# Proteins captured by a biotinylated MMH2 probe from human K562 cell lysate

MMH2 is a covalent molecular glue degrader built on the BET bromodomain inhibitor JQ1. It carries an electrophilic warhead and recruits the CUL4–DCAF16 ubiquitin ligase to the second bromodomain of BRD4, which leads to BRD4 degradation. To look for off-targets of this reactive compound, a version bearing a linker and biotin was added to lysate from the K562 chronic myeloid leukaemia line, and bound proteins were captured on Strep-Tactin beads. These captures were compared with lysate given DMSO and processed the same way.

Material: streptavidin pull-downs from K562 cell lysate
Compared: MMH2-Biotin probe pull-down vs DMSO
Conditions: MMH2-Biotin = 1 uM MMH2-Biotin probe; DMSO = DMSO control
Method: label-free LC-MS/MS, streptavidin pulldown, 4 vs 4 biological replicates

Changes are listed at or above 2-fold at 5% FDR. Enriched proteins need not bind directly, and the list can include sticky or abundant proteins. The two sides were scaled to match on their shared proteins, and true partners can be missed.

Of 308 proteins tested, 9 were enriched.

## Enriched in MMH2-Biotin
BRD3 (Bromodomain-containing protein 3) | 26x, q=0.03
AIFM1 (Apoptosis-inducing factor 1, mitochondrial) | 19x, q=0.003
TXNRD1 (Thioredoxin reductase 1, cytoplasmic) | 12x, q=0.0006
BRD4 (Bromodomain-containing protein 4) | 11x, q=0.0002
PAICS (Bifunctional phosphoribosylaminoimidazole carboxylase/phosphoribosylaminoimidazole succinocarboxamide synthetase) | 4.1x, q=0.005
FASN (Fatty acid synthase) | 3.9x, q=0.007

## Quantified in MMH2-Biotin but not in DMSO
TXNDC12 (Thioredoxin domain-containing protein 12) | 4/4 replicates
DNAJC10 (DnaJ homolog subfamily C member 10) | 4/4 replicates
IARS2 (Isoleucine--tRNA ligase, mitochondrial) | 4/4 replicates

BRD3 and BRD4, bromodomain proteins bound by the JQ1 scaffold, are among the most strongly enriched, as expected for this probe. Several others are thiol- or redox-active proteins (thioredoxin reductase 1, TXNDC12, DNAJC10, AIFM1), which fits off-target labelling of reactive cysteines by the electrophilic warhead. Binding took place in lysate and not in living cells, so the list shows probe capture and not protein abundance or degradation.